RHOT1, Mitochondrial Rho GTPase 1 in Homo sapiens (entries 1 to 214 of 643)

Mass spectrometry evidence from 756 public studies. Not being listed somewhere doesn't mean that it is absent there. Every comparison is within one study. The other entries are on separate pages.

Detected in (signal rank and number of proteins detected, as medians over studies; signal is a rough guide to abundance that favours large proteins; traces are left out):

- cytotrophoblast progenitor cells [rank 230 of 2900 (1 study)]
- skin tumor [rank 760 of 6500 (1 study)]
- D283 Med cells [rank 960 of 9600 (1 study)]
- iPSC-derived cardioids [rank 800 of 4600 (1 study)]
- NCI-H660 cells [rank 1200 of 9500 (1 study)]
- temporal cortex [rank 910 of 4800 (2 studies, 840 to 990)]
- Purkinje cells [rank 770 of 3400 (1 study)]
- pheochromocytoma cells [rank 920 of 3600 (1 study)]
- perirhinal cortex [rank 1100 of 4900 (1 study)]
- iPSC-derived neural cells [rank 1500 of 8300 (1 study)]
- TT cells [rank 1500 of 8100 (1 study)]
- mammary xenograft tumor (Homo sapiens with Mus musculus) [rank 1500 of 8100 (1 study)]
- BT-474 cells [rank 1500 of 7700 (2 studies, 1000 to 2000)]
- parietal cortex [rank 1100 of 3700 (1 study)]
- vertebra bone marrow [rank 1300 of 5400 (1 study)]
- occipital cortex [rank 1100 of 3800 (1 study)]
- motor cortex [rank 1000 of 3000 (1 study)]
- cerebral cortex [rank 1300 of 5500 (5 studies, 1200 to 1900)]
- cultured adipocytes [rank 1400 of 6000 (1 study)]
- entorhinal cortex [rank 1300 of 4800 (1 study)]
- neural stem cells [rank 1700 of 8400 (2 studies, 1600 to 1900)]
- iPSC-derived cortical neurons [rank 1400 of 5500 (2 studies, 760 to 2100)]
- heart left ventricle [rank 1400 of 5500 (3 studies, 1200 to 1500)]
- medulloblastoma tumor [rank 1700 of 8300 (1 study)]
- premotor cortex [rank 1200 of 3700 (1 study)]
- pancreas [rank 1500 of 6200 (3 studies, 1300 to 2900)]
- substantia nigra [rank 1400 of 5000 (2 studies, 1000 to 1800)]
- ReN-derived astrocytes [rank 990 of 2300 (1 study)]
- kidney tubules [rank 1500 of 5000 (1 study)]
- iPSC-derived neuronal cells [rank 1800 of 7600 (1 study)]
- myocardium [rank 1600 of 6000 (1 study)]
- induced neurons [rank 1800 of 7000 (4 studies, 94 to 2400)]
- LNCaP cells [rank 1600 of 6000 (7 studies, 1500 to 2200)]
- skeletal muscle [rank 1400 of 4400 (4 studies, 650 to 2700)]
- brain [rank 1500 of 4900 (4 studies, 830 to 2000)]
- VL-17A cells [rank 1700 of 6100 (1 study)]
- medulloblastoma [rank 1900 of 7700 (2 studies, 1700 to 2100)]
- iPSC-derived cardiomyocytes [rank 1700 of 6000 (5 studies, 1600 to 2100)]
- adrenal gland [rank 1800 of 6300 (3 studies, 1200 to 1900)]
- dentate gyrus [rank 1600 of 4900 (1 study)]
- craniopharyngioma [rank 1400 of 3600 (1 study)]
- thoracic aorta [rank 1900 of 6800 (1 study)]
- MKL-1 cells (Homo sapiens with Merkel cell polyomavirus) [rank 1400 of 3900 (1 study)]
- right atrial appendage [rank 1400 of 3900 (1 study)]
- iPSC-derived neurons [rank 1900 of 6900 (5 studies, 550 to 4100)]
- left ventricle [rank 1600 of 5000 (5 studies, 1300 to 1800)]
- CA1 region of hippocampus [rank 1700 of 5300 (1 study)]
- frontal cortex [rank 1400 of 3700 (5 studies, 1000 to 3300)]
- temporal lobe [rank 1400 of 3800 (1 study)]
- prefrontal cortex [rank 2200 of 8500 (1 study)]
- LGG275 astrocytoma cells [rank 1700 of 5300 (1 study)]
- pancreatic islets [rank 1800 of 5800 (2 studies, 1100 to 2500)]
- A549 cells (Homo sapiens with Simian adenovirus Y25 with Severe acute respiratory syndrome coronavirus 2) [rank 1900 of 6400 (1 study)]
- low-grade serous ovarian cancer cells [rank 1400 of 3400 (1 study)]
- CD4+ T cells [rank 2200 of 7700 (2 studies, 1600 to 2700)]
- interventricular septum [rank 1800 of 5400 (1 study)]
- cerebellum [rank 1500 of 3700 (5 studies, 1300 to 2000)]
- articular chondrocytes [rank 2100 of 7200 (1 study)]
- left ventricle myocardium [rank 1300 of 2700 (1 study)]
- COR-L24 cells [rank 2300 of 8500 (1 study)]
- HD-MB03 cells [rank 1700 of 4300 (2 studies, 1600 to 1700)]
- midbrain organoids [rank 2000 of 6300 (1 study)]
- astrocytes (Homo sapiens with Human immunodeficiency virus 1 with Severe acute respiratory syndrome coronavirus 2) [rank 1900 of 5600 (1 study)]
- right atrium [rank 1800 of 5200 (2 studies, 1800 to 1900)]
- iPSC-derived cardiac cells [rank 2100 of 6800 (1 study)]
- white matter [rank 1500 of 3600 (3 studies, 1100 to 2100)]
- iris [rank 1300 of 2800 (1 study)]
- cardiac organoids [rank 1900 of 5200 (2 studies, 1600 to 2100)]
- cardiac microtissue [rank 1500 of 3300 (1 study)]
- MRC-5 cells [rank 2000 of 5900 (1 study)]
- cortical plate [rank 1300 of 2600 (1 study)]
- kidney [rank 1700 of 4200 (4 studies, 1600 to 2100)]
- MRC-5 cells (Homo sapiens with Simian adenovirus Y25 with Severe acute respiratory syndrome coronavirus 2) [rank 2000 of 5900 (1 study)]
- cortical organoids [rank 1800 of 4900 (4 studies, 1500 to 2000)]
- left atrium [rank 1900 of 5300 (1 study)]
- brainstem [rank 1700 of 4000 (1 study)]
- lung adenocarcinoma cells [rank 2200 of 7100 (2 studies, 1900 to 2500)]
- skin organoid epidermis [rank 2200 of 7100 (1 study)]
- hippocampus [rank 1700 of 4200 (3 studies, 1700 to 2200)]
- neural progenitor cells [rank 2300 of 7300 (3 studies, 1700 to 2500)]
- HT-29 cells [rank 2400 of 8300 (4 studies, 2300 to 4000)]
- neuroblastoma cells [rank 1100 of 1600 (1 study)]
- endometrium [rank 1700 of 4000 (1 study)]
- astrocytes (Homo sapiens with Severe acute respiratory syndrome coronavirus 2) [rank 2000 of 5600 (1 study)]
- iPSC-derived dopaminergic neurons [rank 2500 of 8800 (1 study)]
- MEG-01 cells [rank 2300 of 7300 (2 studies, 1700 to 2900)]
- astrocytes [rank 2000 of 5600 (1 study)]
- 293T cells [rank 2400 of 7600 (1 study)]
- middle temporal gyrus [rank 1600 of 3200 (1 study)]
- WaGa cells (Homo sapiens with Merkel cell polyomavirus) [rank 1800 of 4200 (1 study)]
- breast [rank 2400 of 7300 (1 study)]
- mature monocyte-derived dendritic cells (Homo sapiens with human herpesvirus 2) [rank 1700 of 3800 (1 study)]
- sensorimotor cortex [rank 1600 of 3200 (1 study)]
- exocrine pancreas parenchyma [rank 2100 of 5900 (1 study)]
- induced hepatocytes [rank 2100 of 5900 (1 study)]
- anterior lens capsule [rank 2100 of 5500 (1 study)]
- SNU-423 cells [rank 2300 of 6600 (1 study)]
- U251 cells [rank 2100 of 5400 (3 studies, 1800 to 4200)]
- iPSC-derived midbrain dopaminergic neurons [rank 2300 of 6800 (2 studies, 2000 to 2700)]
- 293T cells (Homo sapiens with Severe acute respiratory syndrome coronavirus 2) [rank 2500 of 7600 (1 study)]
- Merkel cell carcinoma xenograft tumor (Homo sapiens with Mus musculus) [rank 2900 of 11000 (1 study)]
- THP-1 macrophages [rank 2100 of 5500 (2 studies, 1900 to 2400)]
- prostate cancer cells [rank 2400 of 7100 (3 studies, 570 to 4900)]
- BJ fibroblasts [rank 1400 of 2500 (1 study)]
- monocytes [rank 1500 of 2800 (1 study)]
- differentiated neurons [rank 1600 of 3200 (1 study)]
- soleus muscle [rank 1700 of 3600 (1 study)]
- heart [rank 1900 of 4200 (3 studies, 1300 to 1900)]
- skin [rank 2000 of 4700 (5 studies, 1900 to 3100)]
- SK-N-BE(2) cells [rank 2300 of 6600 (2 studies, 2200 to 2400)]
- diffuse intrinsic pontine glioma cells [rank 1500 of 2600 (1 study)]
- peripheral blood AML blasts [rank 2200 of 5500 (1 study)]
- 2-cell embryo [rank 2300 of 6100 (1 study)]
- bladder cancer cell lines [rank 2000 of 4900 (1 study)]
- differentiated neural progenitor cells [rank 2300 of 5900 (1 study)]
- peripheral blood leukemia cells [rank 2200 of 5600 (3 studies, 2200 to 2300)]
- SK-BR-3 cells [rank 2200 of 5600 (1 study)]
- vertebra [rank 2200 of 5700 (1 study)]
- NB1 cells [rank 2700 of 8300 (2 studies, 2400 to 3000)]
- pelvis bone marrow [rank 2200 of 5500 (1 study)]
- low-density neutrophils [rank 1700 of 3200 (1 study)]
- PeTa cells [rank 1800 of 3700 (1 study)]
- embryoid bodies [rank 2900 of 9500 (1 study)]
- neurons [rank 2300 of 5800 (1 study)]
- colon cancer cells [rank 2300 of 6100 (1 study)]
- temporal artery [rank 2000 of 4200 (1 study)]
- MCF10A cells [rank 2500 of 6800 (6 studies, 1500 to 4300)]
- T47D cells [rank 2100 of 4700 (4 studies, 880 to 2300)]
- SW1463 cells [rank 2800 of 8600 (1 study)]
- iPSC-derived astrocytes [rank 2500 of 6800 (4 studies, 920 to 3600)]
- MOLT-4 cells [rank 2400 of 6100 (1 study)]
- renal proximal tubular epithelial cells [rank 2400 of 6400 (1 study)]
- colorectal cancer organoids [rank 2400 of 6400 (1 study)]
- kidney tubulointerstitium [rank 2500 of 6800 (1 study)]
- monocytes (Homo sapiens with Zika virus) [rank 1600 of 2800 (1 study)]
- Jurkat cells [rank 2600 of 7000 (10 studies, middle half 2300 to 2900)]
- esophagus [rank 2400 of 5900 (2 studies, 1800 to 2900)]
- stem cell-derived cardiomyocyte aggregates [rank 1900 of 4000 (1 study)]
- N/TERT-1 keratinocytes [rank 2500 of 6900 (1 study)]
- T-ALL cells [rank 2700 of 7500 (1 study)]
- renal proximal tubular epithelial cells (Homo sapiens with BK polyomavirus) [rank 2500 of 6400 (1 study)]
- skin mast cells [rank 1700 of 2900 (1 study)]
- UPMM2 cells [rank 1700 of 3000 (1 study)]
- iPSC-derived macrophages [rank 2200 of 5300 (3 studies, 1800 to 3600)]
- cervical squamous cell carcinoma cells [rank 2400 of 6300 (1 study)]
- DLD-1 cells [rank 2900 of 8900 (3 studies, 2700 to 3900)]
- GSC456 glioblastoma stem cells [rank 2600 of 7000 (1 study)]
- leukemic stem/progenitor cells [rank 2700 of 7800 (1 study)]
- AML blasts [rank 2400 of 5800 (2 studies, 2200 to 2600)]
- mobilized peripheral blood CD34+ cells [rank 2800 of 8300 (1 study)]
- VCaP cells [rank 2500 of 6300 (2 studies, 2100 to 2800)]
- exocrine pancreas [rank 2400 of 5800 (2 studies, 2100 to 2600)]
- occipital artery [rank 2000 of 4200 (1 study)]
- KM12SM cells [rank 2600 of 6700 (1 study)]
- epidermis [rank 1600 of 2400 (2 studies, 1300 to 1800)]
- organotypic epidermis [rank 2600 of 6700 (1 study)]
- kidney cortex [rank 2100 of 4600 (2 studies, 2000 to 2200)]
- cerebral organoids [rank 2300 of 5400 (7 studies, 1200 to 2500)]
- thyroid gland [rank 2000 of 4100 (2 studies, 1700 to 2300)]
- germinal vesicle oocytes [rank 2400 of 6000 (1 study)]
- HepG2 cells [rank 2700 of 7200 (15 studies, middle half 2500 to 3500)]
- SK-N-BE(2) cells (Homo sapiens with Human alphaherpesvirus 3) [rank 2400 of 5600 (1 study)]
- primary hepatocytes [rank 2300 of 5400 (2 studies, 2100 to 2600)]
- OV231 cells [rank 2700 of 7200 (1 study)]
- high-grade glioma [rank 1900 of 3500 (2 studies, 1500 to 2200)]
- MNT-1 cells [rank 2400 of 5800 (2 studies, 2300 to 2500)]
- right ventricle myocardium [rank 1600 of 2600 (1 study)]
- 22Rv1 cells [rank 2300 of 5200 (7 studies, 1200 to 3500)]
- cardiac endothelial cells [rank 3000 of 8400 (1 study)]
- iPSC-derived retinal pigment epithelium [rank 2800 of 7600 (1 study)]
- glioma stem cells [rank 2700 of 7000 (3 studies, 2100 to 4300)]
- UPMM3 cells [rank 1800 of 3200 (1 study)]
- SU.86.86 cells [rank 2900 of 7900 (1 study)]
- BE(2)-C cells [rank 2800 of 7400 (1 study)]
- valve interstitial cells [rank 2800 of 7600 (1 study)]
- adipose tissue mast cells [rank 1800 of 3000 (1 study)]
- UPMD2 cells [rank 1800 of 3200 (1 study)]
- KM12 cells [rank 2700 of 6700 (1 study)]
- bone marrow plasma cells [rank 2500 of 5900 (1 study)]
- fibroblasts (Homo sapiens with Human betaherpesvirus 5) [rank 2700 of 6900 (1 study)]
- brain organoids (Homo sapiens with Oropouche virus) [rank 2400 of 5200 (1 study)]
- placental villi (Homo sapiens with Zika virus) [rank 1900 of 3200 (1 study)]
- monocyte-derived mature dendritic cells (Homo sapiens with Human alphaherpesvirus 2) [rank 2000 of 3900 (1 study)]
- U-87 MG cells [rank 2800 of 7400 (3 studies, 1400 to 2900)]
- A549 cells [rank 2800 of 7100 (20 studies, middle half 2500 to 3100)]
- hepatocytes [rank 2400 of 5100 (3 studies, 1600 to 2800)]
- double-positive cells [rank 2500 of 5800 (1 study)]
- H441 cells [rank 2900 of 7600 (3 studies, 1900 to 3000)]
- OVCAR-3 cells [rank 3100 of 8700 (2 studies, 2300 to 3900)]
- LX-2 cells [rank 2800 of 7300 (2 studies, 2400 to 3300)]
- bile duct [rank 2300 of 4600 (1 study)]
- A431 cells [rank 3000 of 7900 (3 studies, 2400 to 5200)]
- HEK293 cells [rank 2800 of 7100 (29 studies, middle half 2400 to 3500)]
- HCCLM3 cells [rank 2500 of 5800 (1 study)]
- medulla oblongata [rank 1800 of 2900 (1 study)]
- granulosa cells [rank 2300 of 4600 (3 studies, 2100 to 3300)]
- QBI-293 cells [rank 2800 of 7000 (1 study)]
- sperm [rank 2400 of 5000 (3 studies, 2300 to 2900)]
- placental villi [rank 1900 of 3200 (1 study)]
- microglia [rank 2900 of 7200 (1 study)]
- IMR-32 cells [rank 1900 of 3200 (1 study)]
- CD34+ hematopoietic stem/progenitor cells [rank 2800 of 7000 (1 study)]
- iPSC-derived astrocytes (Homo sapiens with JC polyomavirus) [rank 2900 of 7600 (1 study)]
- Huh7 cells (Homo sapiens with Severe acute respiratory syndrome coronavirus 2) [rank 3000 of 7600 (1 study)]
- nasal mucosa [rank 2100 of 4000 (1 study)]
- ventricular zone [rank 1700 of 2600 (1 study)]
- H460 cells [rank 2800 of 6500 (1 study)]
- Hs 578T cells [rank 2600 of 5800 (1 study)]
- NCI-H929 cells [rank 3100 of 8500 (1 study)]
- mature monocyte-derived dendritic cells (Homo sapiens with human herpesvirus 1) [rank 2100 of 3800 (1 study)]
- telencephalic organoids [rank 2600 of 5900 (1 study)]
- A549 cells (Homo sapiens with Influenza A virus) [rank 3200 of 8600 (3 studies, 2900 to 3400)]
- intestinal organoid monolayers (Homo sapiens with microbial community) [rank 2700 of 6300 (1 study)]
- skin fibroblasts [rank 2600 of 5700 (3 studies, 2300 to 2600)]